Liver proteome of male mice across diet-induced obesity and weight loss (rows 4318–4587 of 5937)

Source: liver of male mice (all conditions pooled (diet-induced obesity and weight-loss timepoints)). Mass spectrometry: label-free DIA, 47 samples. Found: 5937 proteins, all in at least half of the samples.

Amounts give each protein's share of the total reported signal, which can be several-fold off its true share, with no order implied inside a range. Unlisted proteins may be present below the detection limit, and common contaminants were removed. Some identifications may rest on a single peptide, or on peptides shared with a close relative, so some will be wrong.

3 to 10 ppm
{"gene name": "Aagab", "name": "Alpha- and gamma-adaptin-binding protein p34"}
{"gene name": "Abca1", "name": "Phospholipid-transporting ATPase ABCA1"}
{"gene name": "Abcc9", "name": "ATP-binding cassette sub-family C member 9"}
{"gene name": "Adgrl2", "name": "Adhesion G protein-coupled receptor L2"}
{"gene name": "Adipoq", "name": "Adiponectin"}
{"gene name": "Adtrp", "name": "Androgen-dependent TFPI-regulating protein"}
{"gene name": "Agrn", "name": "Agrin"}
{"gene name": "Aldh1l2", "name": "Mitochondrial 10-formyltetrahydrofolate dehydrogenase"}
{"gene name": "Alg11", "name": "GDP-Man:Man(3)GlcNAc(2)-PP-Dol alpha-1,2-mannosyltransferase"}
{"gene name": "Alg3", "name": "Dol-P-Man:Man(5)GlcNAc(2)-PP-Dol alpha-1,3-mannosyltransferase"}
{"gene name": "Angptl6", "name": "Angiopoietin-related protein 6"}
{"gene name": "Aph1a", "name": "Gamma-secretase subunit APH-1A"}
{"gene name": "Arf2", "name": "ADP-ribosylation factor 2"}
{"gene name": "Arhgap35", "name": "Rho GTPase-activating protein 35"}
{"gene name": "Arln", "name": "Sarcoplasmic/endoplasmic reticulum calcium ATPase regulator ARLN"}
{"gene name": "Aspa", "name": "Aspartoacylase"}
{"gene name": "Atpaf1", "name": "ATP synthase mitochondrial F1 complex assembly factor 1"}
{"gene name": "B4galnt1", "name": "Beta-1,4 N-acetylgalactosaminyltransferase 1"}
{"gene name": "Bag4", "name": "BAG family molecular chaperone regulator 4"}
{"gene name": "Bcas2", "name": "Pre-mRNA-splicing factor SPF27"}
{"gene name": "Bet1l", "name": "BET1-like protein"}
{"gene name": "Bloc1s2", "name": "Biogenesis of lysosome-related organelles complex 1 subunit 2"}
{"gene name": "Bloc1s3", "name": "Biogenesis of lysosome-related organelles complex 1 subunit 3"}
{"gene name": "Bmp2k", "name": "BMP-2-inducible protein kinase"}
{"gene name": "Bnip2", "name": "BCL2/adenovirus E1B 19 kDa protein-interacting protein 2"}
{"gene name": "Bpgm", "name": "Bisphosphoglycerate mutase"}
{"gene name": "C1ra", "name": "Complement C1r-A subcomponent"}
{"gene name": "Calcrl", "name": "Calcitonin gene-related peptide type 1 receptor"}
{"gene name": "Cav1", "name": "Caveolin-1"}
{"gene name": "Cbfb", "name": "Core-binding factor subunit beta"}
{"gene name": "Cd99l2", "name": "CD99 antigen-like protein 2"}
{"gene name": "Cdk12", "name": "Cyclin-dependent kinase 12"}
{"gene name": "Cdk4", "name": "Cyclin-dependent kinase 4"}
{"gene name": "Cfdp1", "name": "Craniofacial development protein 1"}
{"gene name": "Chmp2b", "name": "Charged multivesicular body protein 2b"}
{"gene name": "Chmp5", "name": "Charged multivesicular body protein 5"}
{"gene name": "Cldn2", "name": "Claudin-2"}
{"gene name": "Clip1", "name": "CAP-Gly domain-containing linker protein 1"}
{"gene name": "Cnn2", "name": "Calponin-2"}
{"gene name": "Cnot3", "name": "CCR4-NOT transcription complex subunit 3"}
{"gene name": "Cog3", "name": "Conserved oligomeric Golgi complex subunit 3"}
{"gene name": "Cog4", "name": "Conserved oligomeric Golgi complex subunit 4"}
{"gene name": "Cog8", "name": "Conserved oligomeric Golgi complex subunit 8"}
{"gene name": "Commd5", "name": "COMM domain-containing protein 5"}
{"gene name": "Commd8", "name": "COMM domain-containing protein 8"}
{"gene name": "Cpsf2", "name": "Cleavage and polyadenylation specificity factor subunit 2"}
{"gene name": "Crbn", "name": "Protein cereblon"}
{"gene name": "Crnkl1", "name": "Crooked neck-like protein 1"}
{"gene name": "Crygn", "name": "Gamma-crystallin N"}
{"gene name": "Csf1r", "name": "Macrophage colony-stimulating factor 1 receptor"}
{"gene name": "Ctu2", "name": "Cytoplasmic tRNA 2-thiolation protein 2"}
{"gene name": "Cyp17a1", "name": "Steroid 17-alpha-hydroxylase/17,20 lyase"}
{"gene name": "Dbr1", "name": "Lariat debranching enzyme"}
{"gene name": "Dctn5", "name": "Dynactin subunit 5"}
{"gene name": "Ddhd2", "name": "Triacylglycerol hydrolase DDHD2"}
{"gene name": "Ddx18", "name": "ATP-dependent RNA helicase DDX18"}
{"gene name": "Dhrs13", "name": "Dehydrogenase/reductase SDR family member 13"}
{"gene name": "Dhrsx", "name": "Polyprenol dehydrogenase"}
{"gene name": "Dhx30", "name": "ATP-dependent RNA helicase DHX30"}
{"gene name": "Dhx36", "name": "ATP-dependent DNA/RNA helicase DHX36"}
{"gene name": "Dis3", "name": "Exosome complex exonuclease RRP44"}
{"gene name": "Dmac1", "name": "Distal membrane-arm assembly complex protein 1"}
{"gene name": "Dmac2", "name": "Distal membrane-arm assembly complex protein 2"}
{"gene name": "Dnajc9", "name": "DnaJ homolog subfamily C member 9"}
{"gene name": "Dnph1", "name": "5-hydroxymethyl-dUMP N-hydrolase"}
{"gene name": "Dolpp1", "name": "Dolichyldiphosphatase 1"}
{"gene name": "Dph5", "name": "Diphthine methyl ester synthase"}
{"gene name": "Dpy30", "name": "Protein dpy-30 homolog"}
{"gene name": "Dtnb", "name": "Dystrobrevin beta"}
{"gene name": "Dym", "name": "Dymeclin"}
{"gene name": "Dysf", "name": "Dysferlin"}
{"gene name": "Efnb1", "name": "Ephrin-B1"}
{"gene name": "Eif4e2", "name": "Eukaryotic translation initiation factor 4E type 2"}
{"gene name": "Eloa", "name": "Elongin-A"}
{"gene name": "Erbin", "name": "Erbin"}
{"gene name": "Evi5", "name": "Ecotropic viral integration site 5 protein"}
{"gene name": "Exosc7", "name": "Exosome complex exonuclease RRP42"}
{"gene name": "Fas", "name": "Tumor necrosis factor receptor superfamily member 6"}
{"gene name": "Fbxl20", "name": "F-box/LRR-repeat protein 20"}
{"gene name": "Fbxo21", "name": "F-box only protein 21"}
{"gene name": "Fgf1", "name": "Fibroblast growth factor 1"}
{"gene name": "Fgl1", "name": "Fibrinogen-like protein 1"}
{"gene name": "Gca", "name": "Grancalcin"}
{"gene name": "Ghdc", "name": "GH3 domain-containing protein"}
{"gene name": "Glce", "name": "D-glucuronyl C5-epimerase"}
{"gene name": "Gpat4", "name": "Glycerol-3-phosphate acyltransferase 4"}
{"gene name": "Gpkow", "name": "G-patch domain and KOW motifs-containing protein"}
{"gene name": "Gpr89", "name": "Golgi pH regulator"}
{"gene name": "H2-Ab1", "name": "H-2 class II histocompatibility antigen, A beta chain"}
{"gene name": "Hdac10", "name": "Polyamine deacetylase HDAC10"}
{"gene name": "Hook2", "name": "Protein Hook homolog 2"}
{"gene name": "Htatsf1", "name": "17S U2 SnRNP complex component HTATSF1"}
{"gene name": "Htt", "name": "Huntingtin"}
{"gene name": "Hyal2", "name": "Hyaluronidase-2"}
{"gene name": "Ibtk", "name": "Inhibitor of Bruton tyrosine kinase"}
{"gene name": "Ifi205a", "name": "Interferon-activable protein 205-A"}
{"gene name": "Ifit2", "name": "Interferon-induced protein with tetratricopeptide repeats 2"}
{"gene name": "Igf2r", "name": "Cation-independent mannose-6-phosphate receptor"}
{"gene name": "Impa2", "name": "Inositol monophosphatase 2"}
{"gene name": "IntS13", "name": "Integrator complex subunit 13"}
{"gene name": "Itfg2", "name": "KICSTOR complex protein ITFG2"}
{"gene name": "Itgb2", "name": "Integrin beta-2"}
{"gene name": "Jmjd6", "name": "Bifunctional arginine demethylase and lysyl-hydroxylase JMJD6"}
{"gene name": "Klhdc7a", "name": "Kelch domain-containing protein 7A"}
{"gene name": "Kti12", "name": "Protein KTI12 homolog"}
{"gene name": "Larp7", "name": "La-related protein 7"}
{"gene name": "Lbp", "name": "Lipopolysaccharide-binding protein"}
{"gene name": "Limd2", "name": "LIM domain-containing protein 2"}
{"gene name": "Lipt2", "name": "Octanoyl-[acyl-carrier-protein]:protein N-octanoyltransferase LIPT2, mitochondrial"}
{"gene name": "Lmtk2", "name": "Serine/threonine-protein kinase LMTK2"}
{"gene name": "Lnpep", "name": "Leucyl-cystinyl aminopeptidase"}
{"gene name": "Lpcat2", "name": "Lysophosphatidylcholine acyltransferase 2"}
{"gene name": "Lpin2", "name": "Phosphatidate phosphatase LPIN2"}
{"gene name": "Lsm14b", "name": "Protein LSM14 homolog B"}
{"gene name": "Lsp1", "name": "Lymphocyte-specific protein 1"}
{"gene name": "Lyst", "name": "Lysosomal-trafficking regulator"}
{"gene name": "Lyve1", "name": "Lymphatic vessel endothelial hyaluronic acid receptor 1"}
{"gene name": "Mad1l1", "name": "Mitotic spindle assembly checkpoint protein MAD1"}
{"gene name": "Mad2l1", "name": "Mitotic spindle assembly checkpoint protein MAD2A"}
{"gene name": "Map1s", "name": "Microtubule-associated protein 1S"}
{"gene name": "Mapre2", "name": "Microtubule-associated protein RP/EB family member 2"}
{"gene name": "Meak7", "name": "MTOR-associated protein MEAK7"}
{"gene name": "Med24", "name": "Mediator of RNA polymerase II transcription subunit 24"}
{"gene name": "Metap1d", "name": "Methionine aminopeptidase 1D, mitochondrial"}
{"gene name": "Mff", "name": "Mitochondrial fission factor"}
{"gene name": "Mios", "name": "GATOR2 complex protein MIOS"}
{"gene name": "Mlkl", "name": "Mixed lineage kinase domain-like protein"}
{"gene name": "Mlx", "name": "Max-like protein X"}
{"gene name": "Mob3a/Mob3b", "name": "MOB kinase activator 3A"}
{"gene name": "Mrfap1", "name": "MORF4 family-associated protein 1"}
{"gene name": "Myd88", "name": "Myeloid differentiation primary response protein MyD88"}
{"gene name": "Myo9b", "name": "Unconventional myosin-IXb"}
{"gene name": "Naa11", "name": "N-alpha-acetyltransferase 11"}
{"gene name": "Naa38", "name": "N-alpha-acetyltransferase 38, NatC auxiliary subunit"}
{"gene name": "Nagpa", "name": "N-acetylglucosamine-1-phosphodiester alpha-N-acetylglucosaminidase"}
{"gene name": "Nars2", "name": "Asparaginyl-tRNA synthetase"}
{"gene name": "Ncald", "name": "Neurocalcin-delta"}
{"gene name": "Ndst1", "name": "Bifunctional heparan sulfate N-deacetylase/N-sulfotransferase 1"}
{"gene name": "Nectin1", "name": "Nectin-1"}
{"gene name": "Nedd4l", "name": "E3 ubiquitin-protein ligase NEDD4-like"}
{"gene name": "Nenf", "name": "Neudesin"}
{"gene name": "Nifk", "name": "MKI67 FHA domain-interacting nucleolar phosphoprotein"}
{"gene name": "Nmt2", "name": "Glycylpeptide N-tetradecanoyltransferase 2"}
{"gene name": "Noc2l", "name": "Nucleolar complex protein 2 homolog"}
{"gene name": "Nostrin", "name": "Nostrin"}
{"gene name": "Nrbp2", "name": "Nuclear receptor-binding protein 2"}
{"gene name": "Nt5dc1", "name": "5'-nucleotidase domain-containing protein 1"}
{"gene name": "Nup107", "name": "Nuclear pore complex protein Nup107"}
{"gene name": "Otud6b", "name": "Deubiquitinase OTUD6B"}
{"gene name": "P01723", "name": "Ig lambda-1 chain V region"}
{"gene name": "Pald1", "name": "Paladin"}
{"gene name": "Pank3", "name": "Pantothenate kinase 3"}
{"gene name": "Papola", "name": "Poly(A) polymerase alpha"}
{"gene name": "Pard3", "name": "Partitioning defective 3 homolog"}
{"gene name": "Paxx", "name": "Protein PAXX"}
{"gene name": "Pde3b", "name": "cGMP-inhibited 3',5'-cyclic phosphodiesterase 3B"}
{"gene name": "Pde6d", "name": "Retinal rod rhodopsin-sensitive cGMP 3',5'-cyclic phosphodiesterase subunit delta"}
{"gene name": "Pds5a", "name": "Sister chromatid cohesion protein PDS5 homolog A"}
{"gene name": "Phaf1", "name": "Phagosome assembly factor 1"}
{"gene name": "Phgdh", "name": "D-3-phosphoglycerate dehydrogenase"}
{"gene name": "Plcg1", "name": "1-phosphatidylinositol 4,5-bisphosphate phosphodiesterase gamma-1"}
{"gene name": "Poglut2", "name": "Protein O-glucosyltransferase 2"}
{"gene name": "Polr2a", "name": "DNA-directed RNA polymerase II subunit RPB1"}
{"gene name": "Ppcdc", "name": "Phosphopantothenoylcysteine decarboxylase"}
{"gene name": "Ppp1r12b", "name": "Protein phosphatase 1 regulatory subunit 12B"}
{"gene name": "Ppp1r14a", "name": "Protein phosphatase 1 regulatory subunit 14A"}
{"gene name": "Prg4", "name": "Proteoglycan 4"}
{"gene name": "Prkcd", "name": "Protein kinase C delta type"}
{"gene name": "Prox1", "name": "Prospero homeobox protein 1"}
{"gene name": "Prp4k", "name": "Serine/threonine-protein kinase PRP4 homolog"}
{"gene name": "Prpf38a", "name": "Pre-mRNA-splicing factor 38A"}
{"gene name": "Ptk2b", "name": "Protein-tyrosine kinase 2-beta"}
{"gene name": "Pus1", "name": "Pseudouridylate synthase 1 homolog"}
{"gene name": "Pwp1", "name": "Periodic tryptophan protein 1 homolog"}
{"gene name": "Pyroxd2", "name": "Pyridine nucleotide-disulfide oxidoreductase domain-containing protein 2"}
{"gene name": "Q9CYI0", "name": "Protein Njmu-R1"}
{"gene name": "Rab3gap1", "name": "Rab3 GTPase-activating protein catalytic subunit"}
{"gene name": "Rapgef4", "name": "Rap guanine nucleotide exchange factor 4"}
{"gene name": "Raver1", "name": "Ribonucleoprotein PTB-binding 1"}
{"gene name": "Rcbtb1", "name": "RCC1 and BTB domain-containing protein 1"}
{"gene name": "Rcn3", "name": "Reticulocalbin-3"}
{"gene name": "Rel", "name": "Proto-oncogene c-Rel"}
{"gene name": "Relch", "name": "RAB11-binding protein RELCH"}
{"gene name": "Reps1", "name": "RalBP1-associated Eps domain-containing protein 1"}
{"gene name": "Rgl3", "name": "Ral guanine nucleotide dissociation stimulator-like 3"}
{"gene name": "Rhbdd1", "name": "Rhomboid-related protein 4"}
{"gene name": "Rilp", "name": "Rab-interacting lysosomal protein"}
{"gene name": "Rnf123", "name": "E3 ubiquitin-protein ligase RNF123"}
{"gene name": "Rpap3", "name": "RNA polymerase II-associated protein 3"}
{"gene name": "Rrp1", "name": "Ribosomal RNA processing protein 1 homolog A"}
{"gene name": "RtcA", "name": "RNA 3'-terminal phosphate cyclase"}
{"gene name": "S100a8", "name": "Protein S100-A8"}
{"gene name": "S1pr1", "name": "Sphingosine 1-phosphate receptor 1"}
{"gene name": "Sdr42e1", "name": "Short-chain dehydrogenase/reductase family 42E member 1"}
{"gene name": "Shoc2", "name": "Leucine-rich repeat protein SHOC-2"}
{"gene name": "Slc22a21/Slc22a5", "name": "Solute carrier family 22 member 21"}
{"gene name": "Slc25a51", "name": "Mitochondrial nicotinamide adenine dinucleotide transporter SLC25A51"}
{"gene name": "Slc3a1", "name": "Amino acid transporter heavy chain SLC3A1"}
{"gene name": "Slc41a3", "name": "Solute carrier family 41 member 3"}
{"gene name": "Slc43a3", "name": "Equilibrative nucleobase transporter 1"}
{"gene name": "Slx9", "name": "Ribosome biogenesis protein SLX9 homolog"}
{"gene name": "Smad2", "name": "Mothers against decapentaplegic homolog 2"}
{"gene name": "Smg6", "name": "Telomerase-binding protein EST1A"}
{"gene name": "Smoc1", "name": "SPARC-related modular calcium-binding protein 1"}
{"gene name": "Smpd1", "name": "Sphingomyelin phosphodiesterase"}
{"gene name": "Snx18", "name": "Sorting nexin-18"}
{"gene name": "Snx24", "name": "Sorting nexin-24"}
{"gene name": "Sorbs3", "name": "Vinexin"}
{"gene name": "Spaca4", "name": "Sperm acrosome membrane-associated protein 4"}
{"gene name": "Spag7", "name": "Sperm-associated antigen 7"}
{"gene name": "Srd5a3", "name": "Polyprenal reductase"}
{"gene name": "Srgap2", "name": "SLIT-ROBO Rho GTPase-activating protein 2"}
{"gene name": "St3gal1", "name": "CMP-N-acetylneuraminate-beta-galactosamide-alpha-2,3-sialyltransferase 1"}
{"gene name": "St3gal3", "name": "CMP-N-acetylneuraminate-beta-1,4-galactoside alpha-2,3-sialyltransferase"}
{"gene name": "St3gal5", "name": "Lactosylceramide alpha-2,3-sialyltransferase"}
{"gene name": "Stag2", "name": "Cohesin subunit SA-2"}
{"gene name": "Stat6", "name": "Signal transducer and transcription activator 6"}
{"gene name": "Stk38l", "name": "Serine/threonine-protein kinase 38-like"}
{"gene name": "Stx17", "name": "Syntaxin-17"}
{"gene name": "Syk", "name": "Tyrosine-protein kinase SYK"}
{"gene name": "Synrg", "name": "Synergin gamma"}
{"gene name": "Tbcc", "name": "Tubulin-specific chaperone C"}
{"gene name": "Tcn2", "name": "Transcobalamin-2"}
{"gene name": "Tfip11", "name": "Tuftelin-interacting protein 11"}
{"gene name": "Tfrc", "name": "Transferrin receptor protein 1"}
{"gene name": "Tgfb1i1", "name": "Transforming growth factor beta-1-induced transcript 1 protein"}
{"gene name": "Thoc6", "name": "THO complex subunit 6 homolog"}
{"gene name": "Timm10b", "name": "Mitochondrial import inner membrane translocase subunit Tim10 B"}
{"gene name": "Timm17a", "name": "Mitochondrial import inner membrane translocase subunit Tim17-A"}
{"gene name": "Tle5", "name": "TLE family member 5"}
{"gene name": "Tmed1", "name": "Transmembrane emp24 domain-containing protein 1"}
{"gene name": "Tmem126b", "name": "Complex I assembly factor TMEM126B, mitochondrial"}
{"gene name": "Tmem176b", "name": "Transmembrane protein 176B"}
{"gene name": "Tmem192", "name": "Transmembrane protein 192"}
{"gene name": "Tmem259", "name": "Membralin"}
{"gene name": "Tmem53", "name": "Transmembrane protein 53"}
{"gene name": "Tp53rkb", "name": "EKC/KEOPS complex subunit Tp53rkb"}
{"gene name": "Tpcn1", "name": "Two pore calcium channel protein 1"}
{"gene name": "Tpst2", "name": "Protein-tyrosine sulfotransferase 2"}
{"gene name": "Trappc1", "name": "Trafficking protein particle complex subunit 1"}
{"gene name": "Trappc11", "name": "Trafficking protein particle complex subunit 11"}
{"gene name": "Trim2", "name": "Tripartite motif-containing protein 2"}
{"gene name": "Triobp", "name": "TRIO and F-actin-binding protein"}
{"gene name": "Trit1", "name": "tRNA dimethylallyltransferase"}
{"gene name": "Trmt1l", "name": "tRNA (guanine(27)-N(2))-dimethyltransferase"}
{"gene name": "Ttc14", "name": "Tetratricopeptide repeat protein 14"}
{"gene name": "Ttc19", "name": "Tetratricopeptide repeat protein 19, mitochondrial"}
{"gene name": "Ubac1", "name": "Ubiquitin-associated domain-containing protein 1"}
{"gene name": "Ube2o", "name": "(E3-independent) E2 ubiquitin-conjugating enzyme UBE2O"}
{"gene name": "Ubxn6", "name": "UBX domain-containing protein 6"}
{"gene name": "Unc93b1", "name": "Protein unc-93 homolog B1"}
{"gene name": "Uqcc2", "name": "Ubiquinol-cytochrome c reductase complex assembly factor 2"}
{"gene name": "Usp16", "name": "Ubiquitin carboxyl-terminal hydrolase 16"}
{"gene name": "Usp30", "name": "Ubiquitin carboxyl-terminal hydrolase 30"}
{"gene name": "Vps33b", "name": "Vacuolar protein sorting-associated protein 33B"}
{"gene name": "Vps41", "name": "Vacuolar protein sorting-associated protein 41 homolog"}
{"gene name": "Vps45", "name": "Vacuolar protein sorting-associated protein 45"}
{"gene name": "Vps8", "name": "Vacuolar protein sorting-associated protein 8 homolog"}
{"gene name": "Vrk1", "name": "Serine/threonine-protein kinase VRK1"}
{"gene name": "Vrk3", "name": "Serine/threonine-protein kinase VRK3"}
{"gene name": "Wdr43", "name": "WD repeat-containing protein 43"}
{"gene name": "Xaf1", "name": "XIAP-associated factor 1"}
{"gene name": "Xrcc1", "name": "DNA repair protein XRCC1"}
{"gene name": "Xrn1", "name": "5'-3' exoribonuclease 1"}
{"gene name": "Yipf4", "name": "Protein YIPF4"}
{"gene name": "Ythdc1", "name": "YTH domain-containing protein 1"}
{"gene name": "Ythdf2", "name": "YTH domain-containing family protein 2"}
{"gene name": "Zcchc8", "name": "Zinc finger CCHC domain-containing protein 8"}
{"gene name": "Znf638", "name": "Zinc finger protein 638"}
{"gene name": "Zyg11b", "name": "Protein zyg-11 homolog B"}